== Mus musculus Proteasome activator complex subunit 1 (Psme1) (entries 1 to 250 of 500) ==

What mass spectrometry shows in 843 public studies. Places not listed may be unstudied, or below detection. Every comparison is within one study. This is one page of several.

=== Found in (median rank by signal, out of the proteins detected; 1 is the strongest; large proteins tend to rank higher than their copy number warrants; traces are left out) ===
spleen T cells  no. 32 of 3300 (1 study)
activated splenocytes  no. 55 of 5000 (1 study)
splenic marginal zone B cells  no. 88 of 4900 (1 study)
marginal zone B cells  no. 88 of 4900 (1 study)
T cells  no. 90 of 5100 (4 studies, 53 to 140)
lymph node T cells  no. 110 of 7000 (1 study)
CD4+ T cells  no. 100 of 6100 (9 studies, middle half 58 to 160)
peritoneal exudate cells  no. 99 of 4700 (1 study)
splenic CD4+ T cells  no. 60 of 1700 (1 study)
liver sinusoidal endothelial cells  no. 120 of 6500 (1 study)
cultured microglia  no. 130 of 7000 (1 study)
γδT17 cells  no. 120 of 6100 (1 study)
inhibitory forebrain neurons  no. 100 of 3800 (1 study)
MutuDC cells  no. 130 of 6400 (1 study)
forearm bone  no. 140 of 6400 (1 study)
peritoneal mast cells  no. 130 of 4700 (1 study)
spleen  no. 140 of 6100 (13 studies, middle half 110 to 280)
small intestine  no. 140 of 5200 (3 studies, 100 to 280)
activated B cells  no. 180 of 7800 (2 studies, 130 to 230)
splenic red pulp macrophages  no. 160 of 6400 (1 study)
bone marrow inflammatory monocytes  no. 170 of 6700 (1 study)
pelvis  no. 170 of 6100 (1 study)
microglia  no. 170 of 5600 (10 studies, middle half 150 to 220)
mast cells  no. 190 of 6600 (1 study)
cytotoxic T cells  no. 190 of 6600 (5 studies, 160 to 190)
spleen B cells  no. 180 of 5900 (2 studies, 150 to 210)
thymus  no. 210 of 7800 (3 studies, 160 to 240)
natural killer cells  no. 160 of 4600 (1 study)
CD8+ T cells  no. 200 of 6500 (15 studies, middle half 120 to 280)
AML cells  no. 190 of 5600 (1 study)
blood progenitor cells  no. 240 of 8300 (1 study)
ovary  no. 220 of 6900 (2 studies, 150 to 300)
naive CD8+ T cells  no. 190 of 4700 (2 studies, 160 to 210)
peritoneal macrophages  no. 230 of 6800 (1 study)
skin fibroblasts  no. 210 of 5400 (1 study)
calvaria  no. 200 of 4600 (1 study)
preMegE bone marrow progenitors  no. 200 of 4200 (1 study)
intestine  no. 240 of 6000 (4 studies, 60 to 690)
activated T cells  no. 150 of 2300 (1 study)
blood basophils  no. 200 of 3700 (1 study)
T-cell blasts  no. 210 of 4100 (1 study)
cecal submucosal edema  no. 150 of 2100 (1 study)
preosteoclasts  no. 260 of 5600 (1 study)
lung neutrophils  no. 220 of 4000 (2 studies, 190 to 250)
peripheral nerve  no. 190 of 2900 (1 study)
pre-B cells  no. 190 of 3000 (2 studies, 160 to 230)
jejunum  no. 240 of 4500 (4 studies, 45 to 1800)
immortalized bone marrow-derived macrophages  no. 240 of 4400 (5 studies, 130 to 620)
B cells  no. 290 of 6000 (3 studies, 110 to 340)
colonic mucus  no. 150 of 1500 (1 study)
preCFU-E bone marrow progenitors  no. 250 of 4400 (1 study)
distal colon  no. 300 of 6000 (1 study)
proximal colon  no. 300 of 5900 (1 study)
fetal liver HSPCs  no. 240 of 3800 (1 study)
macrophages  no. 290 of 5500 (2 studies, 230 to 360)
embryonic cerebral cortex  no. 320 of 6200 (2 studies, 280 to 350)
adipose tissue  no. 330 of 6500 (1 study)
ileum  no. 160 of 1600 (3 studies, 160 to 290)
hematopoietic progenitor cells  no. 340 of 6600 (1 study)
large intestine  no. 370 of 7300 (1 study)
lung  no. 310 of 5000 (22 studies, middle half 240 to 400)
Hoxb8-derived macrophages  no. 280 of 4300 (1 study)
lung tumor  no. 310 of 5000 (2 studies, 110 to 500)
RAW264.7 cells (Mus musculus with Streptococcus suis)  no. 230 of 2800 (1 study)
spinal cord macrophages  no. 400 of 8400 (1 study)
subcutaneous white adipose tissue  no. 350 of 6100 (3 studies, 310 to 370)
pancreatic epithelial cells  no. 340 of 5400 (1 study)
bone marrow neutrophils  no. 280 of 3700 (4 studies, 87 to 530)
BV-2 cells  no. 360 of 6000 (5 studies, 210 to 520)
spermatocytes  no. 390 of 7000 (1 study)
iKras PDAC cells  no. 340 of 5100 (1 study)
gonadal adipose tissue  no. 380 of 6400 (1 study)
LSK hematopoietic stem and progenitor cells  no. 190 of 1500 (1 study)
leukemia stem cells  no. 380 of 6100 (2 studies, 110 to 650)
naive CD4+ T cells  no. 290 of 3500 (4 studies, 61 to 720)
dorsal root ganglion macrophages  no. 210 of 1900 (1 study)
glomeruli  no. 480 of 9700 (1 study)
Ba/F3 cells  no. 340 of 4900 (3 studies, 280 to 460)
lung fibroblasts  no. 420 of 7100 (1 study)
bone marrow monocytes  no. 320 of 4100 (1 study)
colon  no. 300 of 3300 (12 studies, middle half 210 to 510)
lineage-negative bone marrow cells  no. 320 of 4000 (1 study)
epididymal white adipose tissue  no. 360 of 4800 (5 studies, 330 to 460)
reticulocytes  no. 240 of 2000 (1 study)
E0771 cells  no. 410 of 6000 (1 study)
bone marrow pro/pre-B cells  no. 350 of 4200 (1 study)
BMA3.1A7 cells  no. 400 of 5500 (1 study)
bone marrow-derived macrophages  no. 330 of 3600 (13 studies, middle half 280 to 380)
pancreatic islets  no. 410 of 5500 (7 studies, 270 to 570)
cardiac outflow tract  no. 430 of 6200 (1 study)
hepatocellular carcinoma tumor  no. 180 of 1100 (1 study)
Paneth cells  no. 380 of 4600 (1 study)
primary hepatocytes  no. 390 of 4900 (2 studies, 63 to 730)
hematopoietic stem cells  no. 220 of 1500 (3 studies, 74 to 310)
bone marrow-derived dendritic cells (Mus musculus with Murine coronavirus)  no. 290 of 2600 (1 study)
granulosa cells  no. 330 of 3200 (1 study)
gonadal white adipocytes  no. 520 of 7600 (1 study)
femur  no. 370 of 3700 (2 studies, 140 to 600)
cecum  no. 400 of 4200 (1 study)
bEnd.3 cells  no. 450 of 5300 (2 studies, 450 to 460)
kidney abscess (Mus musculus with Staphylococcus aureus)  no. 290 of 2100 (1 study)
cornea (Mus musculus with Homo sapiens)  no. 180 of 830 (1 study)
bone marrow-derived dendritic cells  no. 340 of 2900 (2 studies, 310 to 360)
cortical GFP-negative cells  no. 400 of 3900 (2 studies, 380 to 420)
intestinal organoids  no. 430 of 4600 (3 studies, 420 to 880)
small intestine epithelium  no. 420 of 4200 (2 studies, 330 to 500)
saliva  no. 340 of 2700 (1 study)
MEF cells  no. 460 of 5100 (1 study)
abscess interface (Mus musculus with Staphylococcus aureus)  no. 310 of 2200 (1 study)
liver  no. 430 of 4400 (98 studies, middle half 330 to 640)
spermatogonia  no. 510 of 5900 (2 studies, 370 to 640)
Hoxb8 progenitor cells  no. 450 of 4800 (1 study)
lung endothelial cells  no. 200 of 900 (1 study)
Paneth cells (Mus musculus with Salmonella enterica)  no. 450 of 4600 (1 study)
pericytes  no. 470 of 5000 (1 study)
bone marrow  no. 340 of 2600 (5 studies, 160 to 510)
alveolar macrophages  no. 430 of 4000 (1 study)
astrocytes  no. 560 of 6800 (2 studies, 260 to 860)
type II pneumocytes  no. 270 of 1600 (1 study)
stomach  no. 600 of 7700 (3 studies, 510 to 1300)
reprogrammed hepatocytes  no. 420 of 3800 (1 study)
liver endothelial cells  no. 440 of 4100 (1 study)
tear fluid  no. 250 of 1300 (2 studies, 160 to 330)
RAW264.7 cells  no. 430 of 3800 (6 studies, 150 to 810)
sublingual gland  no. 440 of 3900 (1 study)
right ventricle  no. 510 of 4800 (4 studies, 430 to 570)
pluripotent stem cells  no. 620 of 7000 (1 study)
colon (Mus musculus with Citrobacter rodentium)  no. 510 of 4700 (1 study)
skeletal muscle endothelial cells  no. 220 of 810 (1 study)
hepatocytes  no. 550 of 5300 (4 studies, 130 to 1000)
intestinal dendritic cells  no. 180 of 580 (1 study)
LLC cells  no. 570 of 5500 (1 study)
LM3 cells  no. 590 of 5800 (1 study)
colon epithelial cells  no. 530 of 4700 (5 studies, 220 to 1600)
embryo head  no. 670 of 7400 (1 study)
colon epithelium (Mus musculus with Citrobacter rodentium)  no. 620 of 6300 (1 study)
left ventricle  no. 530 of 4600 (7 studies, 250 to 960)
hepatoma cells  no. 730 of 8600 (1 study)
synovial fluid  no. 350 of 2000 (1 study)
mammary tumor cells  no. 420 of 2800 (2 studies, 310 to 530)
pancreatic cancer organoids  no. 580 of 5100 (1 study)
B16-F10 cells  no. 700 of 7400 (1 study)
Hoxb8-derived neutrophils  no. 510 of 3900 (1 study)
GT1-7 cells  no. 500 of 3700 (1 study)
podocytes  no. 610 of 5500 (2 studies, 570 to 640)
lens fiber cells  no. 400 of 2300 (1 study)
trachea  no. 300 of 1300 (1 study)
small cell lung cancer cells  no. 640 of 5700 (1 study)
liver-recruited macrophages  no. 580 of 4600 (1 study)
kidney glomerulus  no. 800 of 8800 (1 study)
intestinal epithelial cells  no. 740 of 7300 (1 study)
Th2 cells  no. 740 of 7200 (2 studies, 370 to 1100)
alveolar type 2 cells  no. 540 of 3700 (1 study)
brown adipose tissue  no. 550 of 3800 (12 studies, middle half 380 to 620)
immortalized macrophages  no. 520 of 3400 (2 studies, 490 to 550)
ML-1 cells  no. 740 of 7000 (1 study)
cortical cultures (Mus musculus with Human alphaherpesvirus 1)  no. 570 of 4100 (1 study)
brain endothelial cells  no. 500 of 3100 (7 studies, 120 to 940)
glomerulus  no. 590 of 4200 (5 studies, 480 to 1200)
back skin  no. 540 of 3600 (1 study)
ileum (Mus musculus with Schistosoma mansoni)  no. 300 of 1100 (1 study)
intestinal crypts  no. 570 of 3800 (2 studies, 510 to 630)
forepaw  no. 550 of 3500 (1 study)
lung adenocarcinoma cells  no. 700 of 5500 (1 study)
Y1 cells  no. 550 of 3400 (1 study)
diaphragm  no. 740 of 6100 (1 study)
heart endothelial cells  no. 270 of 820 (1 study)
monocytic MDSCs  no. 410 of 1900 (1 study)
J774A.1 cells  no. 740 of 5900 (1 study)
Neuro-2a cells  no. 570 of 3500 (3 studies, 460 to 760)
posterior presomitic mesoderm  no. 840 of 7400 (1 study)
pancreatic cancer cells  no. 820 of 7100 (1 study)
forebrain  no. 670 of 4700 (2 studies, 200 to 1100)
cortical cultures  no. 510 of 2700 (2 studies, 490 to 540)
renal proximal tubule cells  no. 450 of 2000 (1 study)
submandibular gland  no. 620 of 3900 (1 study)
heart  no. 580 of 3400 (35 studies, middle half 490 to 750)
neuroblastoma tumor  no. 900 of 8200 (2 studies, 900 to 910)
visceral adipose tissue  no. 800 of 6300 (2 studies, 620 to 970)
anterior presomitic mesoderm  no. 870 of 7500 (1 study)
aorta  no. 530 of 2800 (6 studies, 440 to 760)
activated CD4+ T cells  no. 690 of 4600 (2 studies, 560 to 820)
lens  no. 570 of 3100 (2 studies, 500 to 640)
somites  no. 890 of 7500 (1 study)
Th17 cells  no. 700 of 4600 (2 studies, 210 to 1200)
subcutaneous adipose tissue  no. 820 of 6200 (2 studies, 630 to 1000)
muscle-tendon junction  no. 610 of 3400 (1 study)
cornea  no. 330 of 1000 (2 studies, 190 to 470)
neural progenitor cells  no. 510 of 2400 (3 studies, 470 to 1000)
cardiomyocytes  no. 800 of 5500 (3 studies, 490 to 1400)
heart infarct border zone  no. 590 of 2900 (1 study)
aortic arch  no. 480 of 1900 (2 studies, 380 to 580)
fibroblasts  no. 870 of 6400 (2 studies, 450 to 1300)
bone marrow stromal cells  no. 310 of 800 (1 study)
cortical neurons  no. 790 of 5200 (8 studies, middle half 480 to 1100)
cortical projection neurons  no. 420 of 1400 (1 study)
Hoxb8-FL cells  no. 570 of 2600 (1 study)
CT26 cells  no. 520 of 2100 (1 study)
B16 cells  no. 840 of 5600 (1 study)
embryonic fibroblasts  no. 770 of 4700 (25 studies, middle half 580 to 1100)
prostate  no. 630 of 3100 (2 studies, 540 to 730)
heart left ventricle  no. 580 of 2500 (8 studies, middle half 520 to 970)
neocortex  no. 820 of 5100 (1 study)
glomerular endothelial cells  no. 720 of 4000 (1 study)
cochlea  no. 410 of 1300 (1 study)
cortical neurons (Mus musculus with West Nile virus)  no. 800 of 4800 (1 study)
tendon  no. 630 of 3000 (2 studies, 410 to 850)
testis  no. 840 of 5200 (9 studies, middle half 830 to 1000)
paw skin  no. 970 of 6900 (2 studies, 820 to 1100)
3T3-L1 adipocytes  no. 640 of 3000 (1 study)
spinal cord stem cell cultures  no. 830 of 4900 (1 study)
IMG microglial cells  no. 1100 of 7700 (2 studies)
C2C12 cells  no. 1000 of 7200 (1 study)
mIMCD-3 cells  no. 870 of 5100 (2 studies, 310 to 1400)
bone marrow-derived macrophages (Mus musculus with Mycobacterium avium)  no. 570 of 2100 (1 study)
skin  no. 630 of 2600 (4 studies, 410 to 910)
ascites  no. 480 of 1500 (2 studies, 400 to 560)
thoracic aorta  no. 1100 of 7900 (1 study)
mesangial cells  no. 740 of 3500 (1 study)
kidney (Mus musculus with Mouse kidney parvovirus)  no. 580 of 2100 (1 study)
pancreatic beta cells  no. 670 of 2700 (2 studies, 360 to 980)
kidney  no. 900 of 4800 (26 studies, middle half 620 to 1000)
Pfa1 cells  no. 830 of 4100 (1 study)
rectus femoris muscle  no. 670 of 2700 (1 study)
pancreas  no. 1100 of 7000 (3 studies, 1000 to 1400)
AML12 cells  no. 840 of 4100 (3 studies, 370 to 1400)
calvarial osteoblasts  no. 920 of 4800 (1 study)
sciatic nerve  no. 980 of 5500 (6 studies, 310 to 1500)
neural retina  no. 1000 of 6200 (2 studies, 990 to 1100)
olfactory bulb  no. 920 of 4800 (2 studies, 730 to 1100)
C2C12 myotubes  no. 810 of 3700 (4 studies, 220 to 2100)
mini-oocytes  no. 1000 of 6000 (1 study)
cortico-hippocampal neurons  no. 820 of 3800 (1 study)
small mesenteric artery  no. 440 of 1100 (1 study)
embryonic stem cells  no. 950 of 5000 (25 studies, middle half 740 to 1500)
CLU177 cells  no. 870 of 4100 (1 study)
EpH4 cells  no. 580 of 1800 (1 study)
Hepa 1-6 cells  no. 1100 of 6100 (2 studies, 1000 to 1100)
cecal contents (microbial community with Mus musculus)  no. 590 of 1800 (1 study)
bronchoalveolar lavage fluid  no. 600 of 1900 (2 studies, 390 to 820)
middle cerebral artery  no. 460 of 1100 (1 study)
neural stem cells  no. 840 of 3600 (4 studies, 650 to 1700)
soleus muscle  no. 950 of 4500 (6 studies, 470 to 1300)
gastruloids  no. 1000 of 5000 (1 study)
blood myeloid cells  no. 1100 of 6000 (1 study)
NIH-3T3 cells  no. 980 of 4600 (8 studies, middle half 830 to 1300)
tail tendon  no. 710 of 2300 (1 study)
spinal cord neural stem cells  no. 1100 of 5400 (1 study)
kidney cortex  no. 620 of 1700 (2 studies, 350 to 890)
embryo  no. 1100 of 5700 (1 study)